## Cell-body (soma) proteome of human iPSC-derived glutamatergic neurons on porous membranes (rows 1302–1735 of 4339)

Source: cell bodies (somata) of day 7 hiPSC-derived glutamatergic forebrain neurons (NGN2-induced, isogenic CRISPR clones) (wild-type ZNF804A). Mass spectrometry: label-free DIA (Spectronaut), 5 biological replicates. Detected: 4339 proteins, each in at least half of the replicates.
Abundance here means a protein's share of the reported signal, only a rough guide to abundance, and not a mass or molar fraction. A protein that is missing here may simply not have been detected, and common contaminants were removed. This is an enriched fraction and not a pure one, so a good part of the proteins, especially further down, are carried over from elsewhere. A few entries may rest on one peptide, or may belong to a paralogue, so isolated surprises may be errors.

| gene | share (%) | seen in | usual location |
| --- | --- | --- | --- |
| SAMM50 | 0.013 | 5/5 | mitochondrion and cytoplasm |
| STARD3NL | 0.013 | 5/5 | late endosome membrane |
| BSCL2 | 0.013 | 5/5 |  |
| RPL15 | 0.013 | 5/5 |  |
| NAPG | 0.013 | 5/5 | membrane and Golgi |
| FKBP1A | 0.013 | 5/5 | cytoplasm and cytosol |
| STT3B | 0.013 | 5/5 | endoplasmic reticulum |
| ARID3B | 0.013 | 5/5 | nucleus |
| RABL6 | 0.013 | 5/5 | cytoplasm and nucleus |
| LBR | 0.013 | 5/5 | nucleus and endoplasmic reticulum |
| PCCB | 0.013 | 5/5 | mitochondrion |
| STX12 | 0.013 | 5/5 | endosome membrane and Golgi |
| PDXP | 0.013 | 5/5 | cytoplasm and cytosol |
| GSTA4 | 0.013 | 5/5 | cytoplasm |
| ERO1A | 0.013 | 5/5 | endoplasmic reticulum and Golgi |
| RER1 | 0.013 | 5/5 | Golgi |
| FYN | 0.013 | 5/5 | cytoplasm and nucleus |
| AASDHPPT | 0.013 | 5/5 | cytoplasm and cytosol |
| ISL1 | 0.013 | 5/5 | nucleus |
| FEN1 | 0.013 | 5/5 | nucleus and nucleolus |
| PC | 0.013 | 5/5 | mitochondrion |
| ATP6AP2 | 0.013 | 5/5 | endoplasmic reticulum and lysosome |
| SERPINI1 | 0.013 | 5/5 | secreted and cytoplasmic vesicle |
| SNRPD1 | 0.013 | 5/5 | cytoplasm and cytosol |
| AP3M1 | 0.013 | 5/5 | Golgi and cytoplasmic vesicle membrane |
| CNRIP1 | 0.013 | 5/5 |  |
| TMX4 | 0.013 | 5/5 | nucleus and endoplasmic reticulum |
| NDUFA11 | 0.013 | 5/5 | mitochondrion |
| TIA1 | 0.013 | 5/5 | nucleus and cytoplasm |
| GRHPR | 0.013 | 5/5 |  |
| FKBP2 | 0.013 | 5/5 | endoplasmic reticulum |
| PCCA | 0.013 | 5/5 | mitochondrion |
| NHP2 | 0.013 | 5/5 | nucleus and nucleolus |
| PCNP | 0.013 | 5/5 | nucleus |
| NUP160 | 0.013 | 5/5 | nucleus and nuclear pore complex |
| CHD4 | 0.013 | 5/5 | nucleus and cytoplasm |
| CNOT1 | 0.013 | 5/5 | cytoplasm and p-body |
| PLAA | 0.013 | 5/5 | nucleus and cytoplasm |
| COLGALT1 | 0.013 | 5/5 | endoplasmic reticulum |
| CPSF2 | 0.013 | 5/5 | nucleus |
| CDC73 | 0.013 | 5/5 | nucleus |
| HGS | 0.013 | 5/5 | cytoplasm and early endosome membrane |
| CLIC4 | 0.013 | 5/5 | cytoplasm and cytoskeleton |
| NIPSNAP1 | 0.013 | 5/5 | mitochondrion |
| LSAMP | 0.013 | 5/5 | cell membrane |
| IGF2R | 0.012 | 5/5 | Golgi and endosome membrane |
| NUP214 | 0.012 | 5/5 | nucleus and nuclear pore complex |
| LTA4H | 0.012 | 5/5 | cytoplasm |
| LGMN | 0.012 | 5/5 | lysosome |
| LGALS1 | 0.012 | 5/5 | secreted and extracellular space |
| COL6A1 | 0.012 | 5/5 | secreted and extracellular space |
| PITPNB | 0.012 | 5/5 | Golgi and endoplasmic reticulum |
| ARPC5L | 0.012 | 5/5 | cytoplasm and cytoskeleton |
| MAPK3 | 0.012 | 5/5 | cytoplasm and nucleus |
| CUL5 | 0.012 | 5/5 | nucleus |
| XRCC1 | 0.012 | 5/5 | nucleus and chromosome |
| NPLOC4 | 0.012 | 5/5 | cytoplasm and cytosol |
| VGF | 0.012 | 5/5 | secreted and cytoplasmic vesicle |
| PGM3 | 0.012 | 5/5 |  |
| ARGLU1 | 0.012 | 5/5 | nucleus and chromosome |
| MLEC | 0.012 | 5/5 | endoplasmic reticulum |
| NDUFA13 | 0.012 | 5/5 | mitochondrion and nucleus |
| TP53I3 | 0.012 | 5/5 |  |
| HSDL1 | 0.012 | 5/5 | mitochondrion |
| ECI1 | 0.012 | 5/5 | mitochondrion |
| SCD | 0.012 | 5/5 | endoplasmic reticulum |
| NDUFB3 | 0.012 | 5/5 | mitochondrion |
| SH3GLB1 | 0.012 | 5/5 | cytoplasm and Golgi |
| CDS2 | 0.012 | 5/5 | endoplasmic reticulum |
| PACSIN2 | 0.012 | 5/5 | cytoplasm and cytoskeleton |
| APLP1 | 0.012 | 5/5 | cell membrane and cytoplasm |
| DAZAP1 | 0.012 | 4/5 | cytoplasm and nucleus |
| NAE1 | 0.012 | 5/5 | cell membrane |
| CUL2 | 0.012 | 5/5 | nucleus |
| MSI1 | 0.012 | 5/5 | cytoplasm and nucleus |
| RRBP1 | 0.012 | 5/5 | endoplasmic reticulum |
| TMEM11 | 0.012 | 5/5 | mitochondrion |
| SMU1 | 0.012 | 5/5 | cytoplasm and nucleus |
| SEC63 | 0.012 | 5/5 | endoplasmic reticulum |
| SPCS2 | 0.012 | 5/5 | endoplasmic reticulum |
| UFC1 | 0.012 | 5/5 |  |
| MRPS22 | 0.012 | 5/5 | mitochondrion |
| RBBP5 | 0.012 | 5/5 | nucleus |
| AP2S1 | 0.012 | 5/5 | cell membrane and membrane |
| RBM12B | 0.012 | 5/5 |  |
| TM7SF2 | 0.012 | 5/5 | microsome membrane and endoplasmic reticulum |
| PSMD4 | 0.012 | 5/5 |  |
| PRKACA | 0.012 | 5/5 | cytoplasm and cell membrane |
| PQBP1 | 0.012 | 5/5 | nucleus and cytoplasmic granule |
| PRPF6 | 0.012 | 5/5 | nucleus and nucleoplasm |
| SCPEP1 | 0.012 | 5/5 | secreted |
| TMOD2 | 0.012 | 5/5 | cytoplasm and cytoskeleton |
| DHX16 | 0.012 | 5/5 | nucleus and nucleoplasm |
| NUP37 | 0.012 | 5/5 | chromosome and centromere |
| CPD | 0.012 | 5/5 | cell membrane |
| SPNS1 | 0.012 | 5/5 | lysosome and mitochondrion |
| JPT2 | 0.012 | 5/5 | cytoplasm and nucleus |
| U2SURP | 0.012 | 5/5 | nucleus |
| EPB41L2 | 0.012 | 5/5 | cytoplasm and cytoskeleton |
| CSTF1 | 0.012 | 5/5 | nucleus |
| RAB14 | 0.012 | 5/5 | recycling endosome and early endosome membrane |
| EXOC4 | 0.012 | 5/5 | midbody and midbody ring |
| GFM1 | 0.012 | 5/5 | mitochondrion |
| USP9X | 0.012 | 5/5 | cytoplasm and cytosol |
| RALA | 0.012 | 5/5 | cell membrane and cleavage furrow |
| SAFB2 | 0.012 | 5/5 | cytoplasm and nucleus |
| GPX1 | 0.012 | 5/5 | cytoplasm and mitochondrion |
| CRYZ | 0.012 | 5/5 | cytoplasm |
| PSMD5 | 0.012 | 5/5 |  |
| SSR4 | 0.012 | 5/5 | endoplasmic reticulum |
| SKP1 | 0.012 | 5/5 |  |
| GSTZ1 | 0.012 | 5/5 | cytoplasm |
| CAPN1 | 0.012 | 5/5 | cytoplasm and cell membrane |
| DOP1B | 0.012 | 5/5 | early endosome membrane and Golgi |
| UBFD1 | 0.012 | 5/5 |  |
| MRTO4 | 0.012 | 5/5 | nucleus and nucleolus |
| PPM1A | 0.012 | 5/5 | nucleus and cytoplasm |
| KDM5A | 0.012 | 5/5 |  |
| TTC1 | 0.012 | 5/5 |  |
| GLYR1 | 0.012 | 5/5 | nucleus and chromosome |
| NUP42 | 0.012 | 5/5 | nucleus and nuclear pore complex |
| FHL1 | 0.012 | 5/5 |  |
| EIF4E | 0.012 | 5/5 | cytoplasm and p-body |
| CYFIP2 | 0.012 | 5/5 | cytoplasm and nucleus |
| PGP | 0.012 | 5/5 |  |
| VPS26B | 0.012 | 5/5 | cytoplasm and membrane |
| PAK1 | 0.012 | 5/5 | cytoplasm and cell junction |
| ALDH6A1 | 0.012 | 5/5 | mitochondrion |
| SEC23IP | 0.012 | 5/5 | cytoplasmic vesicle and copii-coated vesicle membrane |
| POLR2B | 0.012 | 5/5 | nucleus |
| COPS7B | 0.012 | 5/5 | cytoplasm and nucleus |
| KPNA4 | 0.012 | 5/5 | cytoplasm and nucleus |
| NUP54 | 0.012 | 5/5 | nucleus and nuclear pore complex |
| THYN1 | 0.012 | 5/5 | nucleus |
| NDUFS2 | 0.012 | 5/5 | mitochondrion |
| CLPP | 0.012 | 5/5 | mitochondrion |
| NCBP3 | 0.012 | 5/5 | nucleus and cytoplasm |
| EXOSC8 | 0.012 | 5/5 | cytoplasm and nucleus |
| TXNDC12 | 0.012 | 4/5 | endoplasmic reticulum |
| PLXNA1 | 0.012 | 5/5 | cell membrane |
| CNTFR | 0.012 | 5/5 | cell membrane |
| CHERP | 0.011 | 5/5 | cytoplasm and perinuclear region |
| ATP5MK | 0.011 | 5/5 | mitochondrion |
| RAB3A | 0.011 | 5/5 | cytoplasm and cytosol |
| PPP1R17 | 0.011 | 5/5 |  |
| EPS15L1 | 0.011 | 5/5 | cell membrane and nucleus |
| MSH2 | 0.011 | 5/5 | nucleus and chromosome |
| SH3PXD2B | 0.011 | 5/5 | cytoplasm and cell projection |
| ANP32E | 0.011 | 5/5 | cytoplasm and nucleus |
| PMPCA | 0.011 | 5/5 | mitochondrion |
| GPHN | 0.011 | 5/5 | postsynaptic cell membrane and cell membrane |
| ARID1B | 0.011 | 5/5 | nucleus |
| IARS2 | 0.011 | 5/5 | mitochondrion |
| FUCA1 | 0.011 | 5/5 | lysosome |
| ZC3H14 | 0.011 | 5/5 | nucleus and cytoplasm |
| BPHL | 0.011 | 5/5 | mitochondrion |
| NOP56 | 0.011 | 5/5 | nucleus and nucleolus |
| FAF2 | 0.011 | 5/5 | cytoplasm and lipid droplet |
| SNW1 | 0.011 | 5/5 | nucleus |
| QPRT | 0.011 | 5/5 |  |
| SPIN1 | 0.011 | 5/5 | nucleus and nucleolus |
| PFDN5 | 0.011 | 5/5 | nucleus and cytoplasm |
| SNX6 | 0.011 | 5/5 | early endosome and early endosome membrane |
| RPL28 | 0.011 | 4/5 | cytoplasm |
| PPIH | 0.011 | 5/5 | nucleus and cytoplasm |
| NUP88 | 0.011 | 5/5 | nucleus and nuclear pore complex |
| MAT2B | 0.011 | 5/5 |  |
| HDAC6 | 0.011 | 5/5 | cytoplasm and cytoskeleton |
| ENO2 | 0.011 | 5/5 | cytoplasm and cell membrane |
| EIF5A | 0.011 | 5/5 | cytoplasm and nucleus |
| YIPF4 | 0.011 | 5/5 | Golgi |
| NT5DC2 | 0.011 | 5/5 | cytoplasm |
| VTA1 | 0.011 | 5/5 | cytoplasm and endosome membrane |
| NUP43 | 0.011 | 5/5 | chromosome and centromere |
| HRAS | 0.011 | 5/5 | cell membrane and Golgi |
| SMARCC1 | 0.011 | 5/5 | nucleus and cytoplasm |
| CCDC43 | 0.011 | 5/5 |  |
| CPSF1 | 0.011 | 5/5 | nucleus and nucleoplasm |
| SLC25A1 | 0.011 | 5/5 | mitochondrion |
| RHOT1 | 0.011 | 5/5 | mitochondrion |
| CD2BP2 | 0.011 | 5/5 | cytoplasm and nucleus |
| PDPK1 | 0.011 | 5/5 | cytoplasm and nucleus |
| TRIM3 | 0.011 | 5/5 | cytoplasm and early endosome |
| SF3B6 | 0.011 | 5/5 | nucleus |
| AMPH | 0.011 | 5/5 | cytoplasmic vesicle and secretory vesicle |
| BRD4 | 0.011 | 5/5 | nucleus and chromosome |
| ZFR | 0.011 | 5/5 | nucleus and cytoplasm |
| KIF1A | 0.011 | 5/5 | cytoplasm and cytoskeleton |
| NDUFB9 | 0.011 | 5/5 | mitochondrion |
| SYT1 | 0.011 | 5/5 | cytoplasmic vesicle and secretory vesicle membrane |
| EHD1 | 0.011 | 5/5 | recycling endosome membrane and early endosome membrane |
| NAGA | 0.011 | 5/5 | lysosome |
| CNTNAP2 | 0.011 | 5/5 | membrane and cell projection |
| PHOX2A/PHOX2B | 0.011 | 4/5 | nucleus |
| POGZ | 0.011 | 5/5 | nucleus and chromosome |
| BAX | 0.011 | 5/5 | mitochondrion and cytoplasm |
| ABCE1 | 0.011 | 5/5 | cytoplasm and mitochondrion |
| PSMA2 | 0.011 | 5/5 | cytoplasm and nucleus |
| PPP1R18 | 0.011 | 5/5 | cytoplasm and cytoskeleton |
| NDUFB4 | 0.011 | 5/5 | mitochondrion |
| LPCAT1 | 0.011 | 5/5 | endoplasmic reticulum and Golgi |
| DNAJA1 | 0.011 | 5/5 | membrane and cytoplasm |
| RPA1 | 0.011 | 5/5 | nucleus and pml body |
| GOLGB1 | 0.011 | 5/5 | Golgi |
| VAPB | 0.011 | 5/5 | endoplasmic reticulum |
| SNRNP40 | 0.011 | 5/5 | nucleus |
| AMDHD2 | 0.011 | 4/5 |  |
| ROBO2 | 0.011 | 5/5 | membrane |
| NDUFV2 | 0.011 | 5/5 | mitochondrion |
| ENAH | 0.011 | 5/5 | cytoplasm and cytoskeleton |
| FXYD7 | 0.011 | 5/5 | cell membrane |
| RBMXL1 | 0.011 | 5/5 | nucleus |
| SLC7A5 | 0.011 | 5/5 | apical cell membrane and cell membrane |
| NAT10 | 0.011 | 5/5 | nucleus and nucleolus |
| WDR5 | 0.011 | 5/5 | nucleus |
| CKAP5 | 0.011 | 5/5 | cytoplasm and cytoskeleton |
| CAB39 | 0.011 | 5/5 | cytoplasm |
| SART1 | 0.011 | 5/5 | nucleus |
| GABARAPL2 | 0.011 | 5/5 | cytoplasmic vesicle and autophagosome |
| SEZ6L2 | 0.011 | 5/5 |  |
| ATP5F1E/ATP5F1EP2 | 0.011 | 5/5 | mitochondrion |
| LAS1L | 0.011 | 5/5 | nucleus and nucleolus |
| MEX3D | 0.011 | 5/5 | cytoplasm and nucleus |
| PGRMC2 | 0.011 | 5/5 | membrane and nucleus |
| SYMPK | 0.011 | 5/5 | cytoplasm and cytoskeleton |
| IWS1 | 0.011 | 5/5 | nucleus |
| MMUT | 0.011 | 5/5 | mitochondrion and cytoplasm |
| FKBP9 | 0.011 | 5/5 | endoplasmic reticulum |
| HP1BP3 | 0.011 | 5/5 | nucleus and chromosome |
| WDR47 | 0.011 | 5/5 | cytoplasm and cytoskeleton |
| TMED5 | 0.011 | 5/5 | endoplasmic reticulum and Golgi |
| BOP1 | 0.011 | 5/5 | nucleus and nucleolus |
| NEDD4L | 0.011 | 5/5 | cytoplasm and Golgi |
| RRP1B | 0.011 | 5/5 | nucleus and nucleolus |
| WDR82 | 0.011 | 5/5 | nucleus and chromosome |
| NUP50 | 0.011 | 5/5 | nucleus and nuclear pore complex |
| AUH | 0.01 | 5/5 | mitochondrion |
| SUCLG1 | 0.01 | 5/5 | mitochondrion |
| DDX56 | 0.01 | 5/5 | nucleus and nucleolus |
| USP11 | 0.01 | 5/5 | nucleus and cytoplasm |
| GCN1 | 0.01 | 5/5 | cytoplasm |
| STRIP1 | 0.01 | 5/5 | cytoplasm |
| TMEM43 | 0.01 | 5/5 | endoplasmic reticulum and nucleus |
| ACOT13 | 0.01 | 5/5 | cytoplasm and cytosol |
| PTCD3 | 0.01 | 5/5 | mitochondrion |
| YKT6 | 0.01 | 5/5 | cytoplasm and cytosol |
| MRPL37 | 0.01 | 5/5 | mitochondrion |
| CLIP2 | 0.01 | 5/5 | cytoplasm and cytoskeleton |
| MRPL21 | 0.01 | 5/5 | mitochondrion |
| NUDT11 | 0.01 | 5/5 | cytoplasm |
| ATF7IP | 0.01 | 5/5 | nucleus |
| TMED4 | 0.01 | 5/5 | endoplasmic reticulum |
| MTREX | 0.01 | 5/5 | nucleus and nucleoplasm |
| NDUFA4 | 0.01 | 5/5 | mitochondrion |
| PSPH | 0.01 | 5/5 | cytoplasm and cytosol |
| GMPPA | 0.01 | 5/5 | cytoplasm |
| FIS1 | 0.01 | 5/5 | mitochondrion and peroxisome |
| BIN1 | 0.01 | 5/5 | nucleus and cytoplasm |
| SPCS3 | 0.01 | 5/5 | endoplasmic reticulum |
| OSBP | 0.01 | 5/5 | cytoplasm and cytosol |
| IST1 | 0.01 | 5/5 | cytoplasmic vesicle and cytoplasm |
| SMC1A | 0.01 | 5/5 | nucleus and chromosome |
| CHGA | 0.01 | 5/5 | secreted and cytoplasmic vesicle |
| TIMM13 | 0.01 | 5/5 | mitochondrion |
| REEP5 | 0.01 | 5/5 | endoplasmic reticulum and sarcoplasmic reticulum membrane |
| VPS4A | 0.01 | 5/5 | late endosome membrane and midbody |
| MCM3 | 0.01 | 5/5 | nucleus and chromosome |
| ZYX | 0.01 | 5/5 | cytoplasm and cytoskeleton |
| LMAN2L | 0.01 | 5/5 | endoplasmic reticulum and Golgi |
| MTA2 | 0.01 | 5/5 | nucleus |
| GALNT2 | 0.01 | 5/5 | Golgi and secreted |
| PICALM | 0.01 | 5/5 | cell membrane and membrane |
| SHPRH | 0.01 | 4/5 |  |
| MRPS2 | 0.01 | 5/5 | mitochondrion |
| CD200 | 0.01 | 5/5 | cell membrane |
| CSTB | 0.01 | 5/5 | cytoplasm and nucleus |
| MRPL24 | 0.01 | 5/5 | mitochondrion |
| MAPK8 | 0.01 | 5/5 | cytoplasm and nucleus |
| VIRMA | 0.01 | 5/5 | nucleus and nucleoplasm |
| ERI3 | 0.01 | 5/5 |  |
| EIF1B/EIF1 | 0.01 | 5/5 |  |
| GTF3C3 | 0.01 | 5/5 | nucleus |
| SDK1 | 0.01 | 5/5 | cell membrane and synapse |
| XRN2 | 0.01 | 5/5 | nucleus and nucleolus |
| CAPZB | 0.01 | 5/5 |  |
| ALDH9A1 | 0.01 | 5/5 | cytoplasm and cytosol |
| CRKL | 0.01 | 5/5 |  |
| MRPL45 | 0.01 | 5/5 | mitochondrion |
| CAD | 0.01 | 5/5 | cytoplasm and nucleus |
| HARS2 | 0.01 | 5/5 | mitochondrion |
| PCYOX1L | 0.01 | 5/5 | secreted |
| ABI2 | 0.0099 | 5/5 | cytoplasm and nucleus |
| SRP68 | 0.0099 | 5/5 | cytoplasm and nucleus |
| MEAF6 | 0.0099 | 5/5 | nucleus and nucleolus |
| CDC37 | 0.0099 | 5/5 | cytoplasm |
| COPS4 | 0.0099 | 5/5 | cytoplasm and nucleus |
| MRPL43 | 0.0099 | 5/5 | mitochondrion |
| GOLPH3 | 0.0099 | 5/5 | Golgi and mitochondrion |
| RPRD1B | 0.0099 | 5/5 | nucleus |
| AP3B2 | 0.0099 | 5/5 | cytoplasmic vesicle and clathrin-coated vesicle membrane |
| RPS27 | 0.0098 | 5/5 | cytoplasm and nucleus |
| NCKAP1 | 0.0098 | 5/5 | cell membrane and cell projection |
| YTHDF2 | 0.0098 | 5/5 | cytoplasm and cytosol |
| UBXN1 | 0.0098 | 5/5 | cytoplasm |
| RAP2A | 0.0098 | 5/5 | midbody and cell projection |
| GSS | 0.0098 | 5/5 |  |
| CUTA | 0.0098 | 5/5 |  |
| BPNT2 | 0.0098 | 5/5 | Golgi |
| SH3BGRL3 | 0.0098 | 5/5 | cytoplasm and cytosol |
| MAPK4 | 0.0098 | 5/5 | cytoplasm and nucleus |
| BCR | 0.0097 | 5/5 | postsynaptic density and cell projection |
| DKC1 | 0.0097 | 5/5 | nucleus and nucleolus |
| AKR7A2 | 0.0097 | 5/5 | mitochondrion and Golgi |
| TMEM160 | 0.0097 | 4/5 | mitochondrion |
| NUP155 | 0.0097 | 5/5 | nucleus and nuclear pore complex |
| PAIP1 | 0.0097 | 5/5 | cytoplasm |
| EIF2A | 0.0097 | 5/5 |  |
| DDX39A | 0.0097 | 5/5 | nucleus and cytoplasm |
| HSPA13 | 0.0097 | 5/5 | microsome and endoplasmic reticulum |
| SEC22B | 0.0097 | 5/5 | endoplasmic reticulum and Golgi |
| TLN2 | 0.0097 | 5/5 | cytoplasm and cell junction |
| TXLNA | 0.0096 | 5/5 |  |
| CTNNBL1 | 0.0096 | 5/5 | nucleus and cytoplasm |
| NXF1 | 0.0096 | 5/5 | nucleus and nucleoplasm |
| CASK | 0.0096 | 5/5 |  |
| GLDC | 0.0096 | 5/5 | mitochondrion |
| PPME1 | 0.0096 | 5/5 |  |
| BNIP1 | 0.0096 | 5/5 | endoplasmic reticulum and mitochondrion |
| TSFM | 0.0096 | 5/5 | mitochondrion |
| NAPB | 0.0096 | 5/5 | membrane |
| RCOR2 | 0.0096 | 5/5 | nucleus |
| DIS3 | 0.0096 | 5/5 | cytoplasm and nucleus |
| EIF2S3 | 0.0096 | 5/5 | cytoplasm and cytosol |
| TMEM205 | 0.0096 | 4/5 | membrane |
| RUNX1T1 | 0.0096 | 5/5 | nucleus |
| NRCAM | 0.0096 | 5/5 | cell membrane and cell projection |
| EXOSC6 | 0.0096 | 5/5 | cytoplasm and nucleus |
| ANKRD17 | 0.0096 | 5/5 | cytoplasm and nucleus |
| ALYREF | 0.0095 | 5/5 | nucleus and cytoplasm |
| ADSS2 | 0.0095 | 5/5 | cytoplasm and mitochondrion |
| AGAP3 | 0.0095 | 5/5 | cytoplasm |
| COPS2 | 0.0095 | 5/5 | cytoplasm and nucleus |
| FLOT1 | 0.0095 | 5/5 | cell membrane and endosome |
| PEPD | 0.0095 | 5/5 |  |
| THOC6 | 0.0095 | 5/5 | nucleus |
| VRK1 | 0.0095 | 5/5 | nucleus and cytoplasm |
| AARSD1 | 0.0094 | 5/5 | cytoplasm |
| UBA52 | 0.0094 | 4/5 |  |
| CNPY3 | 0.0094 | 5/5 | endoplasmic reticulum |
| TMEM63B | 0.0094 | 5/5 |  |
| UBXN7 | 0.0094 | 5/5 | nucleus |
| ZNF638 | 0.0094 | 5/5 | nucleus |
| MAD2L1 | 0.0094 | 5/5 | nucleus and chromosome |
| ERG28 | 0.0094 | 5/5 | endoplasmic reticulum |
| SKIC8 | 0.0094 | 5/5 | nucleus and cytoplasm |
| PPP1R21 | 0.0094 | 5/5 | early endosome |
| PML | 0.0093 | 5/5 | nucleus and nucleoplasm |
| TRIR | 0.0093 | 5/5 |  |
| RAD23A | 0.0093 | 5/5 | nucleus |
| ARHGAP32 | 0.0093 | 5/5 | postsynaptic density and cell projection |
| LUC7L3 | 0.0093 | 5/5 | nucleus |
| PAF1 | 0.0093 | 5/5 | nucleus |
| RUNDC3A | 0.0093 | 5/5 |  |
| PPID | 0.0093 | 5/5 | cytoplasm and nucleus |
| PYGM | 0.0093 | 5/5 |  |
| CACYBP | 0.0093 | 5/5 | nucleus and cytoplasm |
| CMPK1 | 0.0093 | 5/5 | nucleus and cytoplasm |
| TOLLIP | 0.0093 | 5/5 | cytoplasm and endosome |
| TBCC | 0.0093 | 5/5 | cytoplasm |
| EML4 | 0.0093 | 5/5 | cytoplasm and cytoskeleton |
| POLR2E | 0.0093 | 5/5 | nucleus and nucleolus |
| RMDN3 | 0.0093 | 5/5 | mitochondrion and cytoplasm |
| AK4 | 0.0092 | 5/5 | mitochondrion |
| CLTA | 0.0092 | 4/5 | cytoplasmic vesicle membrane and membrane |
| NUMBL | 0.0092 | 5/5 | cytoplasm |
| ATP6V1C1 | 0.0092 | 5/5 | cytoplasmic vesicle and secretory vesicle |
| NT5C2 | 0.0092 | 5/5 | cytoplasm and cytosol |
| RAB9A | 0.0092 | 5/5 | cell membrane and endoplasmic reticulum |
| CLASP2 | 0.0092 | 5/5 |  |
| MYO5A | 0.0092 | 5/5 |  |
| MTPN | 0.0092 | 5/5 | cytoplasm and nucleus |
| PRCP | 0.0092 | 5/5 | lysosome |
| WDR33 | 0.0092 | 5/5 | nucleus |
| PCBP3 | 0.0092 | 5/5 | cytoplasm |
| FOXK2 | 0.0092 | 5/5 | nucleus and cytoplasm |
| IRF2BP2 | 0.0092 | 5/5 | cytoplasm and nucleus |
| ARG2 | 0.0091 | 5/5 | mitochondrion |
| ARRB2 | 0.0091 | 4/5 | cytoplasm and nucleus |
| ABCD3 | 0.0091 | 5/5 | peroxisome |
| RHEB | 0.0091 | 5/5 | endomembrane system and lysosome |
| DAD1 | 0.0091 | 5/5 | endoplasmic reticulum |
| ARF5 | 0.0091 | 5/5 | Golgi and cytoplasm |
| UFL1 | 0.0091 | 5/5 | endoplasmic reticulum and cytoplasm |
| TPPP | 0.0091 | 5/5 | Golgi and cytoplasm |
| ESYT1 | 0.0091 | 5/5 | endoplasmic reticulum and cell membrane |
| WDR91 | 0.0091 | 5/5 | early endosome membrane and late endosome membrane |
| PDE12 | 0.0091 | 5/5 | mitochondrion |
| CRTC1 | 0.0091 | 5/5 | cytoplasm and nucleus |
| SAP30BP | 0.0091 | 5/5 | nucleus |
| PLPBP | 0.0091 | 5/5 |  |
| RRAGC | 0.0091 | 5/5 | cytoplasm and nucleus |
| SLC35B2 | 0.0091 | 5/5 | Golgi |
| MRE11 | 0.009 | 5/5 | nucleus and chromosome |
| TM9SF2 | 0.009 | 5/5 | endosome membrane and Golgi |
| LAMTOR1 | 0.009 | 5/5 | lysosome and late endosome membrane |
| DSP | 0.009 | 5/5 | cell junction and desmosome |
| KYAT3 | 0.009 | 5/5 |  |
| RTF1 | 0.009 | 5/5 | nucleus and nucleoplasm |
| ZMYND8 | 0.009 | 5/5 | nucleus and chromosome |
| TPP1 | 0.009 | 5/5 | lysosome and melanosome |
| COL1A1 | 0.009 | 5/5 | secreted and extracellular space |
| PYCR1 | 0.009 | 5/5 | mitochondrion |
| ACADSB | 0.009 | 5/5 | mitochondrion |
| SYNGR3 | 0.009 | 5/5 | cytoplasmic vesicle and secretory vesicle |
| CADM3 | 0.009 | 5/5 | cell membrane and cell junction |
| TXNRD1 | 0.009 | 5/5 | cytoplasm and nucleus |
| ACAD9 | 0.009 | 5/5 | mitochondrion |
| CLINT1 | 0.009 | 5/5 | cytoplasm and perinuclear region |
| DUSP3 | 0.009 | 5/5 | nucleus and cytoplasm |
| LDAH | 0.009 | 5/5 | lipid droplet and endoplasmic reticulum |
| ADNP | 0.0089 | 5/5 | nucleus and chromosome |
| EIF4G3 | 0.0089 | 5/5 |  |
| GMFB | 0.0089 | 5/5 |  |
| AKR1C1 | 0.0089 | 5/5 | cytoplasm and cytosol |
| TMED7 | 0.0089 | 5/5 | endoplasmic reticulum and Golgi |
| ARL3 | 0.0089 | 5/5 | Golgi and cytoplasm |
| PRPF38A | 0.0089 | 5/5 | nucleus |
| DLG1 | 0.0089 | 5/5 |  |
| EMC2 | 0.0089 | 5/5 | endoplasmic reticulum |
| SUDS3 | 0.0089 | 5/5 | nucleus |
| ADISSP | 0.0088 | 5/5 | secreted |
| SNX2 | 0.0088 | 5/5 | early endosome membrane and cell projection |
| SPAG9 | 0.0088 | 5/5 | cytoplasm and perinuclear region |
| HNRNPLL | 0.0088 | 5/5 |  |